**Proteins in serum-free conditioned medium of human cancer-associated myofibroblasts (1 to 169 of 1019)**

Cancer-associated myofibroblasts from human oesophageal cancer were switched to serum-free medium containing heavy-isotope lysine, and the medium was collected at intervals from 30 minutes to 24 hours. The proteins released into the medium were identified by mass spectrometry, and their amounts were summed over the collection times. The heavy label is built into newly made protein, so its rate of appearance helps tell actively secreted proteins from intracellular proteins released by other routes.

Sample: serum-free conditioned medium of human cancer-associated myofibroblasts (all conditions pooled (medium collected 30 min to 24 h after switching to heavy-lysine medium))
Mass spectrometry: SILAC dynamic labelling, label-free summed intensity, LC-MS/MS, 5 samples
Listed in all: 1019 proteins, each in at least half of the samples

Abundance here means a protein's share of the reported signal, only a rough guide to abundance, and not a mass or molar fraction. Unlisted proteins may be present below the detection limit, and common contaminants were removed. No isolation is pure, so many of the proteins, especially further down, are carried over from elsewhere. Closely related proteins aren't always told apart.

Vimentin (VIM): 12%, annotated in: cytoplasm and cytoskeleton; Pyruvate kinase PKM (PKM): 7.5%, annotated in: cytoplasm and nucleus; Fibronectin (FN1): 7%, annotated in: secreted and extracellular space; Filamin-A (FLNA): 3.9%, annotated in: cytoplasm and cell cortex; Collagen alpha-1(I) chain (COL1A1): 3.2%, annotated in: secreted and extracellular space; Myosin-9 (MYH9): 3.1%, annotated in: cytoplasm and cytoskeleton; Galectin-1 (LGALS1): 2.5%, annotated in: secreted and extracellular space; Neuroblast differentiation-associated protein AHNAK (AHNAK): 2.3%, annotated in: nucleus; Moesin (MSN): 2.3%, annotated in: cell membrane and cytoplasm; Filamin-C (FLNC): 1.7%, annotated in: cytoplasm and membrane; Elongation factor 1-alpha 1 (EEF1A1/EEF1A1P5): 1.5%, annotated in: cytoplasm and nucleus; Collagen alpha-2(I) chain (COL1A2): 1.5%, annotated in: secreted and extracellular space; Peroxiredoxin-1 (PRDX1): 1.3%, annotated in: cytoplasm and melanosome; Cofilin-1 (CFL1): 1.2%, annotated in: nucleus and cytoplasm; Caldesmon (CALD1): 1%, annotated in: cytoplasm and cytoskeleton; Endoplasmic reticulum chaperone BiP (HSPA5): 1%, annotated in: endoplasmic reticulum and melanosome; Plectin (PLEC): 0.94%, annotated in: cytoplasm and cytoskeleton; Protein LYRIC (MTDH): 0.86%, detected in 4 of 5, annotated in: endoplasmic reticulum and nucleus; Interstitial collagenase (MMP1): 0.82%, annotated in: secreted and extracellular space; 72 kDa type IV collagenase (MMP2): 0.78%, annotated in: secreted and extracellular space; Cysteine and glycine-rich protein 1 (CSRP1): 0.71%, annotated in: nucleus; Adenylyl cyclase-associated protein 1 (CAP1): 0.71%, annotated in: cell membrane; Heat shock protein beta-1 (HSPB1): 0.69%, annotated in: cytoplasm and nucleus.
Prelamin-A/C (LMNA): 0.65%, annotated in: nucleus and nucleoplasm; Alpha-enolase (ENO1): 0.64%, annotated in: cytoplasm and cell membrane; Metalloproteinase inhibitor 1 (TIMP1): 0.6%, annotated in: secreted; Actin, alpha cardiac muscle 1 (ACTC1/ACTA2/ACTG2/…): 0.58%, annotated in: cytoplasm and cytoskeleton; Elongation factor 2 (EEF2): 0.56%, annotated in: cytoplasm and nucleus; Stromelysin-1 (MMP3): 0.53%, annotated in: secreted and extracellular space; Insulin-like growth factor-binding protein 7 (IGFBP7): 0.52%, annotated in: secreted; Filamin-B (FLNB): 0.52%, annotated in: cytoplasm and cell cortex; Peptidyl-prolyl cis-trans isomerase A (PPIA): 0.48%, annotated in: cytoplasm and secreted; Vinculin (VCL): 0.48%, annotated in: cell membrane and cell junction; Transgelin (TAGLN): 0.48%, annotated in: cytoplasm; Transforming growth factor-beta-induced protein ig-h3 (TGFBI): 0.46%, annotated in: secreted and extracellular space; Elongation factor 1-beta (EEF1B2): 0.45%; Tubulin beta chain (TUBB): 0.42%, annotated in: cytoplasm and cytoskeleton; Transketolase (TKT): 0.4%; Heat shock cognate 71 kDa protein (HSPA8): 0.4%, annotated in: cytoplasm and melanosome; Protein disulfide-isomerase A3 (PDIA3): 0.37%, annotated in: endoplasmic reticulum and melanosome; Coronin-1C (CORO1C): 0.36%, annotated in: cell membrane and cell projection; Collagen alpha-3(VI) chain (COL6A3): 0.35%, annotated in: secreted and extracellular space; Tropomyosin alpha-1 chain (TPM1): 0.32%, annotated in: cytoplasm and cytoskeleton; Eukaryotic translation initiation factor 5A-1 (EIF5A/EIF5A2/EIF5AL1): 0.32%, annotated in: cytoplasm and nucleus; Src substrate cortactin (CTTN): 0.32%, annotated in: cytoplasm and cytoskeleton; Protein disulfide-isomerase (P4HB): 0.3%, annotated in: endoplasmic reticulum and melanosome.
Spectrin alpha chain, non-erythrocytic 1 (SPTAN1): 0.3%, annotated in: cytoplasm and cytoskeleton; Fascin (FSCN1): 0.3%, annotated in: cytoplasm and cytosol; Metalloproteinase inhibitor 2 (TIMP2): 0.28%, annotated in: secreted; Ribosome-binding protein 1 (RRBP1): 0.28%, annotated in: endoplasmic reticulum; Microtubule-associated protein 4 (MAP4): 0.26%, annotated in: cytoplasm and cytoskeleton; Peptidyl-prolyl cis-trans isomerase B (PPIB): 0.26%, annotated in: virion and endoplasmic reticulum; Glyceraldehyde-3-phosphate dehydrogenase (GAPDH): 0.26%, annotated in: cytoplasm and cytosol; Annexin A2 (ANXA2/ANXA2P2): 0.25%, annotated in: secreted and extracellular space; Nucleolin (NCL): 0.25%, annotated in: nucleus and nucleolus; Actin-related protein 2/3 complex subunit 1B (ARPC1B): 0.24%, annotated in: cytoplasm and cytoskeleton; Myosin light polypeptide 6 (MYL6): 0.24%; Galectin-3 (LGALS3): 0.24%, annotated in: cytoplasm and nucleus; LIM and SH3 domain protein 1 (LASP1): 0.23%, annotated in: cytoplasm and cell cortex; Ubiquitin carboxyl-terminal hydrolase isozyme L1 (UCHL1): 0.22%, annotated in: cytoplasm and endoplasmic reticulum; Dihydropyrimidinase-related protein 2 (DPYSL2): 0.22%, annotated in: cytoplasm and cytosol; Staphylococcal nuclease domain-containing protein 1 (SND1): 0.22%, annotated in: cytoplasm and nucleus; Fructose-bisphosphate aldolase A (ALDOA): 0.22%, annotated in: cytoplasm and myofibril; F-actin-capping protein subunit beta (CAPZB): 0.22%, annotated in: cytoplasm and cytoskeleton; Serpin H1 (SERPINH1): 0.21%, annotated in: endoplasmic reticulum; Collagen alpha-1(III) chain (COL3A1): 0.2%, annotated in: secreted and extracellular space; Cytoskeleton-associated protein 4 (CKAP4): 0.2%, annotated in: endoplasmic reticulum and cell membrane; Stress-induced-phosphoprotein 1 (STIP1): 0.19%, annotated in: cytoplasm and nucleus; Rab GDP dissociation inhibitor beta (GDI2): 0.19%, annotated in: cytoplasm and membrane.
Nucleoside diphosphate kinase B (NME2/NME2P1): 0.19%, annotated in: cytoplasm and cell projection; Fibrillin-1 (FBN1): 0.19%, detected in 4 of 5, annotated in: secreted and extracellular space; Cathepsin K (CTSK): 0.18%, annotated in: lysosome and secreted; Insulin-like growth factor-binding protein 5 (IGFBP5): 0.18%, annotated in: secreted and cytoplasm; Tropomyosin alpha-4 chain (TPM4): 0.18%, annotated in: cytoplasm and cytoskeleton; Glucose-6-phosphate 1-dehydrogenase (G6PD): 0.17%, annotated in: cytoplasm and cytosol; Destrin (DSTN): 0.17%; Microtubule-associated protein 1B (MAP1B): 0.17%, annotated in: cytoplasm and cytoskeleton; Protein AHNAK2 (AHNAK2): 0.17%, annotated in: nucleus; Nucleobindin-1 (NUCB1): 0.17%, annotated in: Golgi and cytoplasm; Alpha-actinin-1 (ACTN1): 0.17%, annotated in: cytoplasm and cytoskeleton; Transitional endoplasmic reticulum ATPase (VCP): 0.17%, annotated in: cytoplasm and cytosol; Actin-related protein 3 (ACTR3): 0.17%, annotated in: cytoplasm and cytoskeleton; Heterogeneous nuclear ribonucleoprotein A1 (HNRNPA1/HNRNPA1L2): 0.17%, annotated in: nucleus and cytoplasm; Glia-derived nexin (SERPINE2): 0.17%, annotated in: secreted and extracellular space; Transgelin-2 (TAGLN2): 0.17%; Early endosome antigen 1 (EEA1): 0.16%, annotated in: cytoplasm and early endosome membrane; Elongation factor 1-gamma (EEF1G): 0.16%; Talin-1 (TLN1): 0.16%, annotated in: cell projection and ruffle membrane; Alpha-actinin-4 (ACTN4): 0.16%, annotated in: nucleus and cytoplasm; Signal transducer and activator of transcription 1-alpha/beta (STAT1): 0.15%, annotated in: cytoplasm and nucleus; Septin-11 (SEPTIN11): 0.15%, annotated in: cytoplasm and cytoskeleton; Heterogeneous nuclear ribonucleoproteins A2/B1 (HNRNPA2B1): 0.15%, annotated in: nucleus and nucleoplasm.
Translationally-controlled tumor protein (TPT1): 0.15%, annotated in: cytoplasm; T-complex protein 1 subunit epsilon (CCT5): 0.14%, annotated in: cytoplasm and cytoskeleton; Actin-related protein 2 (ACTR2): 0.14%, annotated in: cytoplasm and cytoskeleton; Ubiquitin-ribosomal protein eS31 fusion protein (RPS27A/UBA52/UBB/…): 0.14%, annotated in: cytoplasm and nucleus; Decorin (DCN): 0.14%, detected in 3 of 5, annotated in: secreted and extracellular space; Peroxiredoxin-6 (PRDX6): 0.13%, annotated in: cytoplasm and lysosome; Thymosin beta-10 (TMSB10): 0.13%, annotated in: cytoplasm and cytoskeleton; PDZ and LIM domain protein 1 (PDLIM1): 0.13%, annotated in: cytoplasm and cytoskeleton; Malate dehydrogenase, mitochondrial (MDH2): 0.13%, annotated in: mitochondrion; Sulfhydryl oxidase 1 (QSOX1): 0.13%, annotated in: Golgi and secreted; Heat shock protein HSP 90-beta (HSP90AB1): 0.13%, annotated in: cytoplasm and melanosome; Rho GDP-dissociation inhibitor 1 (ARHGDIA): 0.13%, annotated in: cytoplasm; Nucleophosmin (NPM1): 0.12%, annotated in: nucleus and nucleolus; Collagen alpha-2(VI) chain (COL6A2): 0.12%, annotated in: secreted and extracellular space; Elongation factor 1-delta (EEF1D): 0.12%, annotated in: nucleus; Profilin-1 (PFN1): 0.12%, annotated in: cytoplasm and cytoskeleton; Zyxin (ZYX): 0.12%, annotated in: cytoplasm and cytoskeleton; Tubulin beta-4B chain (TUBB4B): 0.12%, annotated in: cytoplasm and cytoskeleton; Four and a half LIM domains protein 2 (FHL2): 0.12%, annotated in: cytoplasm and nucleus; Spectrin beta chain, non-erythrocytic 1 (SPTBN1): 0.12%, annotated in: cytoplasm and cytoskeleton; Protein disulfide-isomerase A4 (PDIA4): 0.12%, annotated in: endoplasmic reticulum and melanosome; Extracellular matrix protein 1 (ECM1): 0.12%, annotated in: secreted and extracellular space; WD repeat-containing protein 1 (WDR1): 0.12%, annotated in: cytoplasm and cytoskeleton.
Palladin (PALLD): 0.12%, annotated in: cytoplasm and cytoskeleton; 10 kDa heat shock protein, mitochondrial (HSPE1): 0.11%, annotated in: mitochondrion; Cytoplasmic dynein 1 heavy chain 1 (DYNC1H1): 0.11%, annotated in: cytoplasm and cytoskeleton; UDP-glucose 6-dehydrogenase (UGDH): 0.11%; Gelsolin (GSN): 0.11%, annotated in: cytoplasm and cytoskeleton; Heat shock protein HSP 90-alpha (HSP90AA1): 0.11%, annotated in: nucleus and cytoplasm; Thioredoxin domain-containing protein 5 (TXNDC5): 0.11%, annotated in: endoplasmic reticulum; Non-selective voltage-gated ion channel VDAC2 (VDAC2): 0.11%, detected in 4 of 5, annotated in: mitochondrion and membrane; Bifunctional glutamate/proline--tRNA ligase (EPRS1): 0.11%, annotated in: cytoplasm and cytosol; Lysyl oxidase homolog 2 (LOXL2): 0.11%, annotated in: secreted and extracellular space; Collagen alpha-1(VI) chain (COL6A1): 0.11%, annotated in: secreted and extracellular space; Ras GTPase-activating-like protein IQGAP1 (IQGAP1): 0.11%, annotated in: cell membrane and nucleus; Malate dehydrogenase, cytoplasmic (MDH1): 0.1%, annotated in: cytoplasm and cytosol; L-lactate dehydrogenase A chain (LDHA): 0.1%, annotated in: cytoplasm; Tubulin beta-8 chain (TUBB8): 0.1%, annotated in: cytoplasm and cytoskeleton; Peroxiredoxin-5, mitochondrial (PRDX5): 0.099%, annotated in: mitochondrion and cytoplasm; Metallothionein-2 (MT2A/MT1X/MT1G): 0.098%; PALM2-AKAP2 fusion protein (PALM2AKAP2): 0.098%, annotated in: apical cell membrane; Follistatin-related protein 1 (FSTL1): 0.097%, annotated in: secreted; Thymosin beta-4 (TMSB4X): 0.097%, annotated in: cytoplasm and cytoskeleton; Tropomyosin alpha-3 chain (TPM3): 0.096%, annotated in: cytoplasm and cytoskeleton; Ribose-phosphate pyrophosphokinase 1 (PRPS1/PRPS2/PRPS1L1): 0.096%; PDZ and LIM domain protein 5 (PDLIM5): 0.096%, annotated in: postsynaptic density and presynapse.
GTP-binding nuclear protein Ran (RAN): 0.095%, annotated in: nucleus and cytoplasm; Heterogeneous nuclear ribonucleoprotein D0 (HNRNPD): 0.094%, annotated in: nucleus and cytoplasm; Laminin subunit gamma-1 (LAMC1): 0.094%, annotated in: secreted and extracellular space; Synaptic vesicle membrane protein VAT-1 homolog (VAT1): 0.093%, annotated in: cytoplasm and mitochondrion; Cathepsin B (CTSB): 0.09%, annotated in: lysosome and melanosome; ATP-citrate synthase (ACLY): 0.089%, annotated in: cytoplasm and cytosol; Nascent polypeptide-associated complex subunit alpha (NACA): 0.089%, annotated in: cytoplasm and nucleus; T-complex protein 1 subunit alpha (TCP1): 0.089%, annotated in: cytoplasm and cytosol; Calpain-2 catalytic subunit (CAPN2): 0.086%, annotated in: cytoplasm and cell membrane; Ubiquitin-like modifier-activating enzyme 1 (UBA1): 0.086%, annotated in: cytoplasm and mitochondrion; Heterogeneous nuclear ribonucleoprotein K (HNRNPK): 0.085%, annotated in: cytoplasm and nucleus; Caveolae-associated protein 1 (CAVIN1): 0.085%, annotated in: membrane and caveola; Annexin A1 (ANXA1): 0.085%, annotated in: nucleus and cytoplasm; Septin-2 (SEPTIN2): 0.083%, annotated in: cytoplasm and cytoskeleton; Major vault protein (MVP): 0.083%, annotated in: cytoplasm and nucleus; Phosphoglycerate mutase 1 (PGAM1): 0.082%; Glycine--tRNA ligase (GARS1): 0.081%, annotated in: cytoplasm and cell projection; Small ribosomal subunit protein uS17 (RPS11): 0.08%, annotated in: cytoplasm and nucleus; Kinectin (KTN1): 0.08%, annotated in: endoplasmic reticulum; Coatomer subunit alpha (COPA): 0.08%, annotated in: cytoplasm and Golgi; Asparagine--tRNA ligase, cytoplasmic (NARS1): 0.08%, annotated in: cytoplasm; Septin-7 (SEPTIN7): 0.078%, annotated in: cytoplasm and chromosome; Plasminogen activator inhibitor 1 (SERPINE1): 0.076%, annotated in: secreted.
Calnexin (CANX): 0.076%, detected in 4 of 5, annotated in: endoplasmic reticulum and mitochondrion; Macrophage-capping protein (CAPG): 0.075%, annotated in: nucleus and cytoplasm; Small ribosomal subunit protein eS8 (RPS8): 0.075%, detected in 4 of 5, annotated in: cytoplasm and membrane; Thrombospondin-1 (THBS1): 0.074%, annotated in: secreted and cell surface; Small ribosomal subunit protein eS6 (RPS6): 0.074%, detected in 4 of 5, annotated in: cytoplasm and nucleus; Endoplasmin (HSP90B1): 0.074%, annotated in: endoplasmic reticulum and sarcoplasmic reticulum lumen; Clathrin heavy chain 1 (CLTC): 0.073%, annotated in: cytoplasmic vesicle membrane and membrane; Phosphoglycerate kinase 1 (PGK1): 0.071%, annotated in: cytoplasm and cytosol.

Classical secreted and matrix proteins are prominent, including fibronectin, type I and VI collagens, the metalloproteinases MMP1, MMP2 and MMP3, their inhibitors TIMP1 and TIMP2, IGFBP7 and TGFBI. Abundant cytoskeletal and cytosolic proteins such as vimentin, filamins, pyruvate kinase and myosin-9 are also high. Conditioned medium picks up intracellular proteins from cell turnover or damage as well as true secretions.